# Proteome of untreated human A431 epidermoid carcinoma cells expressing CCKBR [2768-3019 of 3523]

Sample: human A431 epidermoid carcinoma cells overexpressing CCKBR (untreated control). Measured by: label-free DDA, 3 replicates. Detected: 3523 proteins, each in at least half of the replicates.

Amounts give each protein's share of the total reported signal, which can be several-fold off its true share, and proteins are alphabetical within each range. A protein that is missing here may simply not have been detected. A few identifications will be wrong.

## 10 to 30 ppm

| Gene | Accession | Protein |
| --- | --- | --- |
| AAR2 | Q9Y312 | Protein AAR2 homolog |
| ACSF2 | Q96CM8 | Medium-chain acyl-CoA ligase ACSF2, mitochondrial |
| ACTR10 | Q9NZ32 | Actin-related protein 10 |
| ADD3 | Q9UEY8 | Gamma-adducin |
| AKAP12 | Q02952 | A-kinase anchor protein 12 |
| AKR1C3 | P42330 | Aldo-keto reductase family 1 member C3 |
| ALDH3A2 | P51648 | Aldehyde dehydrogenase family 3 member A2 |
| ANKFY1 | Q9P2R3 | Rabankyrin-5 |
| ARFGAP3 | Q9NP61 | ADP-ribosylation factor GTPase-activating protein 3 |
| ARL2 | P36404 | ADP-ribosylation factor-like protein 2 |
| ARVCF | O00192 | Splicing regulator ARVCF |
| ATG5 | Q9H1Y0 | Autophagy protein 5 |
| ATP1B1 | P05026 | Sodium/potassium-transporting ATPase subunit beta-1 |
| C9orf78 | Q9NZ63 | Splicing factor C9orf78 |
| CASP1 | P29466 | Caspase-1 |
| CASP7 | P55210 | Caspase-7 |
| CCDC25 | Q86WR0 | Coiled-coil domain-containing protein 25 |
| CCDC51 | Q96ER9 | Mitochondrial potassium channel |
| CDK12 | Q9NYV4 | Cyclin-dependent kinase 12 |
| CEBPB | P17676 | CCAAT/enhancer-binding protein beta |
| CENPF | P49454 | Centromere protein F |
| CEP41 | Q9BYV8 | Centrosomal protein of 41 kDa |
| CEP97 | Q8IW35 | Centrosomal protein of 97 kDa |
| CFAP20 | Q9Y6A4 | Cilia- and flagella-associated protein 20 |
| CHCHD4 | Q8N4Q1 | Mitochondrial intermembrane space import and assembly protein 40 |
| CNOT2 | Q9NZN8 | CCR4-NOT transcription complex subunit 2 |
| CNOT9 | Q92600 | CCR4-NOT transcription complex subunit 9 |
| CORO2A | Q92828 | Coronin-2A |
| CRNKL1 | Q9BZJ0 | Crooked neck-like protein 1 |
| CTDP1 | Q9Y5B0 | RNA polymerase II subunit A C-terminal domain phosphatase |
| CTSA | P10619 | Lysosomal protective protein |
| CUX1 | P39880 | Homeobox protein cut-like 1 |
| DCK | P27707 | Deoxycytidine kinase |
| DHCR24 | Q15392 | Delta(24)-sterol reductase |
| DLGAP5 | Q15398 | Disks large-associated protein 5 |
| DNAJC11 | Q9NVH1 | DnaJ homolog subfamily C member 11 |
| DNAJC19 | Q96DA6 | Mitochondrial import inner membrane translocase subunit TIM14 |
| DPH2 | Q9BQC3 | 2-(3-amino-3-carboxypropyl)histidine synthase subunit 2 |
| DTD1 | Q8TEA8 | D-aminoacyl-tRNA deacylase 1 |
| EARS2 | Q5JPH6 | Nondiscriminating glutamyl-tRNA synthetase EARS2, mitochondrial |
| ECT2 | Q9H8V3 | Protein ECT2 |
| ERAP1 | Q9NZ08 | Endoplasmic reticulum aminopeptidase 1 |
| ERI1 | Q8IV48 | 3'-5' exoribonuclease 1 |
| EXOC5 | O00471 | Exocyst complex component 5 |
| FAM83B | Q5T0W9 | Protein FAM83B |
| FERMT1 | Q9BQL6 | Fermitin family homolog 1 |
| FNBP1L | Q5T0N5 | Formin-binding protein 1-like |
| FOSL2 | P15408 | Fos-related antigen 2 |
| FRG1 | Q14331 | Protein FRG1 |
| GAK | O14976 | Cyclin-G-associated kinase |
| GMNN | O75496 | Geminin |
| GOLPH3/GOLPH3L | Q9H4A6 | Golgi phosphoprotein 3 |
| GON7 | Q9BXV9 | EKC/KEOPS complex subunit GON7 |
| GTF2E2 | P29084 | Transcription initiation factor IIE subunit beta |
| GTF3C2 | Q8WUA4 | General transcription factor 3C polypeptide 2 |
| GTF3C3 | Q9Y5Q9 | General transcription factor 3C polypeptide 3 |
| H1-1 | Q02539 | Histone H1.1 |
| HEXA | P06865 | Beta-hexosaminidase subunit alpha |
| HMGCL | P35914 | Hydroxymethylglutaryl-CoA lyase, mitochondrial |
| HOOK1 | Q9UJC3 | Protein Hook homolog 1 |
| IL1B | P01584 | Interleukin-1 beta |
| INF2 | Q27J81 | Inverted formin-2 |
| IRF2BP1 | Q8IU81 | Interferon regulatory factor 2-binding protein 1 |
| KDM2A | Q9Y2K7 | Lysine-specific demethylase 2A |
| KGD4 | P82909 | Alpha-ketoglutarate dehydrogenase component 4 |
| KIF22 | Q14807 | Kinesin-like protein KIF22 |
| KNOP1 | Q1ED39 | Lysine-rich nucleolar protein 1 |
| LACTB | P83111 | Serine beta-lactamase-like protein LACTB, mitochondrial |
| LONP2 | Q86WA8 | Lon protease homolog 2, peroxisomal |
| LRRFIP2 | Q9Y608 | Leucine-rich repeat flightless-interacting protein 2 |
| MAD1L1 | Q9Y6D9 | Mitotic spindle assembly checkpoint protein MAD1 |
| MAPK13 | O15264 | Mitogen-activated protein kinase 13 |
| METTL1 | Q9UBP6 | tRNA (guanine-N(7)-)-methyltransferase |
| MFF | Q9GZY8 | Mitochondrial fission factor |
| MNAT1 | P51948 | CDK-activating kinase assembly factor MAT1 |
| MRPL10 | Q7Z7H8 | Large ribosomal subunit protein uL10m |
| MRPL55 | Q7Z7F7 | Large ribosomal subunit protein mL55 |
| MRPS21 | P82921 | Small ribosomal subunit protein bS21m |
| MTCH2 | Q9Y6C9 | Mitochondrial carrier homolog 2 |
| NAGK | Q9UJ70 | N-acetyl-D-glucosamine kinase |
| NCEH1 | Q6PIU2 | Neutral cholesterol ester hydrolase 1 |
| NCK1 | P16333 | SH2/SH3 adapter protein NCK1 |
| OCIAD1 | Q9NX40 | OCIA domain-containing protein 1 |
| ORC2 | Q13416 | Origin recognition complex subunit 2 |
| PAK4 | O96013 | Serine/threonine-protein kinase PAK 4 |
| PAXX | Q9BUH6 | Protein PAXX |
| PBRM1 | Q86U86 | Protein polybromo-1 |
| PCCB | P05166 | Propionyl-CoA carboxylase beta chain, mitochondrial |
| PDHX | O00330 | Pyruvate dehydrogenase protein X component, mitochondrial |
| PEX19 | P40855 | Peroxisomal biogenesis factor 19 |
| PHF3 | Q92576 | PHD finger protein 3 |
| PMVK | Q15126 | Phosphomevalonate kinase |
| PNKP | Q96T60 | Bifunctional polynucleotide phosphatase/kinase |
| PPP1R14B | Q96C90 | Protein phosphatase 1 regulatory subunit 14B |
| RABL3 | Q5HYI8 | Rab-like protein 3 |
| RABL6 | Q3YEC7 | Rab-like protein 6 |
| RBM19 | Q9Y4C8 | Probable RNA-binding protein 19 |
| RNASEH2A | O75792 | Ribonuclease H2 subunit A |
| RNASEH2B | Q5TBB1 | Ribonuclease H2 subunit B |
| RRP15 | Q9Y3B9 | RRP15-like protein |
| RSBN1 | Q5VWQ0 | Lysine-specific demethylase 9 |
| RSF1 | Q96T23 | Remodeling and spacing factor 1 |
| SAAL1 | Q96ER3 | Protein SAAL1 |
| SASS6 | Q6UVJ0 | Spindle assembly abnormal protein 6 homolog |
| SCOC | Q9UIL1 | Short coiled-coil protein |
| SCRN2 | Q96FV2 | Secernin-2 |
| SEC24B | O95487 | Protein transport protein Sec24B |
| SLAIN2 | Q9P270 | SLAIN motif-containing protein 2 |
| SLX9 | Q9NSI2 | Ribosome biogenesis protein SLX9 homolog |
| SMTN | P53814 | Smoothelin |
| SMYD5 | Q6GMV2 | Protein-lysine N-trimethyltransferase SMYD5 |
| SNAP23 | O00161 | Synaptosomal-associated protein 23 |
| SP100 | P23497 | Nuclear autoantigen Sp-100 |
| SPC24 | Q8NBT2 | Kinetochore protein Spc24 |
| SPRYD4 | Q8WW59 | SPRY domain-containing protein 4 |
| SRPK2 | P78362 | SRSF protein kinase 2 |
| STRIP1 | Q5VSL9 | Striatin-interacting protein 1 |
| STRN3 | Q13033 | Striatin-3 |
| TCAF1 | Q9Y4C2 | TRPM8 channel-associated factor 1 |
| TFAP2A/TFAP2B/TFAP2E | P05549 | Transcription factor AP-2-alpha |
| TMED8 | Q6PL24 | Protein TMED8 |
| TMEM165 | Q9HC07 | Putative divalent cation/proton antiporter TMEM165 |
| TMX1 | Q9H3N1 | Thioredoxin-related transmembrane protein 1 |
| TNFAIP2 | Q03169 | Tumor necrosis factor alpha-induced protein 2 |
| TOE1 | Q96GM8 | Target of EGR1 protein 1 |
| TOM1L1 | O75674 | TOM1-like protein 1 |
| TRIP4 | Q15650 | Activating signal cointegrator 1 |
| TSEN34 | Q9BSV6 | tRNA-splicing endonuclease subunit Sen34 |
| TSR2 | Q969E8 | Pre-rRNA-processing protein TSR2 homolog |
| TTK | P33981 | Dual specificity protein kinase TTK |
| UBL4A | P11441 | Ubiquitin-like protein 4A |
| UQCR10 | Q9UDW1 | Cytochrome b-c1 complex subunit 9 |
| URI1 | O94763 | Unconventional prefoldin RPB5 interactor 1 |
| USP11 | P51784 | Ubiquitin carboxyl-terminal hydrolase 11 |
| USP15 | Q9Y4E8 | Ubiquitin carboxyl-terminal hydrolase 15 |
| USP8 | P40818 | Ubiquitin carboxyl-terminal hydrolase 8 |
| VAMP3/VAMP2 | Q15836 | Vesicle-associated membrane protein 3 |
| WDR47 | O94967 | WD repeat-containing protein 47 |
| WEE1 | P30291 | Wee1-like protein kinase |
| XPNPEP3 | Q9NQH7 | Xaa-Pro aminopeptidase 3 |
| YTHDC2 | Q9H6S0 | 3'-5' RNA helicase YTHDC2 |
| ZMAT2 | Q96NC0 | Zinc finger matrin-type protein 2 |
| ZMYND8 | Q9ULU4 | MYND-type zinc finger-containing chromatin reader ZMYND8 |
| ZNG1A/ZNG1B/ZNG1E/… | Q9BRT8 | Zinc-regulated GTPase metalloprotein activator 1A |

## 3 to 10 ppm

| Gene | Accession | Protein |
| --- | --- | --- |
| ABHD11 | Q8NFV4 | sn-1-specific diacylglycerol lipase ABHD11 |
| ALDH4A1 | P30038 | Delta-1-pyrroline-5-carboxylate dehydrogenase, mitochondrial |
| ANAPC5 | Q9UJX4 | Anaphase-promoting complex subunit 5 |
| ASCC2 | Q9H1I8 | Activating signal cointegrator 1 complex subunit 2 |
| ASCC3 | Q8N3C0 | Activating signal cointegrator 1 complex subunit 3 |
| ATRX | P46100 | Transcriptional regulator ATRX |
| BROX | Q5VW32 | BRO1 domain-containing protein BROX |
| CCS | O14618 | Copper chaperone for superoxide dismutase |
| CDK5RAP1 | Q96SZ6 | Mitochondrial tRNA methylthiotransferase CDK5RAP1 |
| CEP43 | O95684 | Centrosomal protein 43 |
| CHAF1B | Q13112 | Chromatin assembly factor 1 subunit B |
| CHCHD10 | Q8WYQ3 | Coiled-coil-helix-coiled-coil-helix domain-containing protein 10, mitochondrial |
| CLPTM1 | O96005 | Putative lipid scramblase CLPTM1 |
| COMMD4 | Q9H0A8 | COMM domain-containing protein 4 |
| CRLF3 | Q8IUI8 | Cytokine receptor-like factor 3 |
| DDB2 | Q92466 | DNA damage-binding protein 2 |
| DDX49 | Q9Y6V7 | Probable ATP-dependent RNA helicase DDX49 |
| DHX29 | Q7Z478 | ATP-dependent RNA helicase DHX29 |
| DHX57 | Q6P158 | Putative ATP-dependent RNA helicase DHX57 |
| DUSP12 | Q9UNI6 | Dual specificity protein phosphatase 12 |
| DVL3/DVL2 | Q92997 | Segment polarity protein dishevelled homolog DVL-3 |
| DYNLT1 | P63172 | Dynein light chain Tctex-type 1 |
| ELP3 | Q9H9T3 | Elongator complex protein 3 |
| ELP4 | Q96EB1 | Elongator complex protein 4 |
| ERI3 | O43414 | ERI1 exoribonuclease 3 |
| EXOC2 | Q96KP1 | Exocyst complex component 2 |
| FAIM | Q9NVQ4 | Fas apoptotic inhibitory molecule 1 |
| FAM120B | Q96EK7 | Constitutive coactivator of peroxisome proliferator-activated receptor gamma |
| FBLIM1 | Q8WUP2 | Filamin-binding LIM protein 1 |
| FBXL18 | Q96ME1 | F-box/LRR-repeat protein 18 |
| FCF1 | Q9Y324 | rRNA-processing protein FCF1 homolog |
| FERMT2 | Q96AC1 | Fermitin family homolog 2 |
| FKBP9 | O95302 | Peptidyl-prolyl cis-trans isomerase FKBP9 |
| GCDH | Q92947 | Glutaryl-CoA dehydrogenase, mitochondrial |
| GINS2 | Q9Y248 | DNA replication complex GINS protein PSF2 |
| GOLGB1 | Q14789 | Golgin subfamily B member 1 |
| GPATCH4 | Q5T3I0 | G patch domain-containing protein 4 |
| HIP1R | O75146 | Huntingtin-interacting protein 1-related protein |
| HOMER3 | Q9NSC5 | Homer protein homolog 3 |
| IGF2R | P11717 | Cation-independent mannose-6-phosphate receptor |
| INTS14 | Q96SY0 | Integrator complex subunit 14 |
| INTS9 | Q9NV88 | Integrator complex subunit 9 |
| KIN | O60870 | DNA/RNA-binding protein KIN17 |
| KNSTRN | Q9Y448 | Small kinetochore-associated protein |
| KTI12 | Q96EK9 | Protein KTI12 homolog |
| LYRM4 | Q9HD34 | LYR motif-containing protein 4 |
| MED18 | Q9BUE0 | Mediator of RNA polymerase II transcription subunit 18 |
| METTL14 | Q9HCE5 | N(6)-adenosine-methyltransferase non-catalytic subunit METTL14 |
| MIEN1 | Q9BRT3 | Migration and invasion enhancer 1 |
| MLF2 | Q15773 | Myeloid leukemia factor 2 |
| MRPL16 | Q9NX20 | Large ribosomal subunit protein uL16m |
| MYO1D | O94832 | Unconventional myosin-Id |
| MYO5C | Q9NQX4 | Unconventional myosin-Vc |
| NADK2 | Q4G0N4 | NAD kinase 2, mitochondrial |
| NCLN | Q969V3 | BOS complex subunit NCLN |
| NDUFAF7 | Q7L592 | Protein arginine methyltransferase NDUFAF7, mitochondrial |
| NEDD4 | P46934 | E3 ubiquitin-protein ligase NEDD4 |
| NFKBIE | O00221 | NF-kappa-B inhibitor epsilon |
| NLE1 | Q9NVX2 | Notchless protein homolog 1 |
| NR2C2AP | Q86WQ0 | Nuclear receptor 2C2-associated protein |
| OSBPL11 | Q9BXB4 | Oxysterol-binding protein-related protein 11 |
| PAK1 | Q13153 | Serine/threonine-protein kinase PAK 1 |
| PARG | Q86W56 | Poly(ADP-ribose) glycohydrolase |
| PGRMC2 | O15173 | Membrane-associated progesterone receptor component 2 |
| PHLDB2 | Q86SQ0 | Pleckstrin homology-like domain family B member 2 |
| PIK3C2A | O00443 | Phosphatidylinositol 4-phosphate 3-kinase C2 domain-containing subunit alpha |
| POLR2I | P36954 | DNA-directed RNA polymerase II subunit RPB9 |
| PPP6R1 | Q9UPN7 | Serine/threonine-protein phosphatase 6 regulatory subunit 1 |
| RAB3B | P20337 | Ras-related protein Rab-3B |
| RABEP1 | Q15276 | Rab GTPase-binding effector protein 1 |
| RAD18 | Q9NS91 | E3 ubiquitin-protein ligase RAD18 |
| RBBP5 | Q15291 | Retinoblastoma-binding protein 5 |
| RBFOX2/RBFOX1/RBFOX3 | O43251 | RNA binding protein fox-1 homolog 2 |
| RBM47 | A0AV96 | RNA-binding protein 47 |
| RNASEH2C | Q8TDP1 | Ribonuclease H2 subunit C |
| RPP38 | P78345 | Ribonuclease P protein subunit p38 |
| SAMD4B | Q5PRF9 | Protein Smaug homolog 2 |
| SAMD9 | Q5K651 | Sterile alpha motif domain-containing protein 9 |
| SEC23A | Q15436 | Protein transport protein Sec23A |
| SH2D4A | Q9H788 | SH2 domain-containing protein 4A |
| SH3BGRL | O75368 | Adapter SH3BGRL |
| SPAG5 | Q96R06 | Sperm-associated antigen 5 |
| SPC25 | Q9HBM1 | Kinetochore protein Spc25 |
| STK4 | Q13043 | Serine/threonine-protein kinase 4 |
| STXBP2 | Q15833 | Syntaxin-binding protein 2 |
| TACC2 | O95359 | Transforming acidic coiled-coil-containing protein 2 |
| TBL2 | Q9Y4P3 | Transducin beta-like protein 2 |
| TFIP11 | Q9UBB9 | Tuftelin-interacting protein 11 |
| TIMM8B | Q9Y5J9 | Mitochondrial import inner membrane translocase subunit Tim8 B |
| TIMP3 | P35625 | Metalloproteinase inhibitor 3 |
| TMEM33 | P57088 | Transmembrane protein 33 |
| TOMM6 | Q96B49 | Mitochondrial import receptor subunit TOM6 homolog |
| TRIM21 | P19474 | E3 ubiquitin-protein ligase TRIM21 |
| TRIT1 | Q9H3H1 | tRNA dimethylallyltransferase |
| TSPYL1 | Q9H0U9 | Testis-specific Y-encoded-like protein 1 |
| TSSC4 | Q9Y5U2 | U5 small nuclear ribonucleoprotein TSSC4 |
| UBAP1 | Q9NZ09 | Ubiquitin-associated protein 1 |
| UBE2R2 | Q712K3 | Ubiquitin-conjugating enzyme E2 R2 |
| UBQLN4 | Q9NRR5 | Ubiquilin-4 |
| UBR2 | Q8IWV8 | E3 ubiquitin-protein ligase UBR2 |
| UBXN4 | Q92575 | UBX domain-containing protein 4 |
| URM1 | Q9BTM9 | Ubiquitin-related modifier 1 |
| WASL | O00401 | Actin nucleation-promoting factor WASL |
| WDR26 | Q9H7D7 | WD repeat-containing protein 26 |
| XRN1 | Q8IZH2 | 5'-3' exoribonuclease 1 |
| YAE1 | Q9NRH1 | Protein YAE1 homolog |
| ZFP91 | Q96JP5 | E3 ubiquitin-protein ligase ZFP91 |
| ZNF593 | O00488 | Zinc finger protein 593 |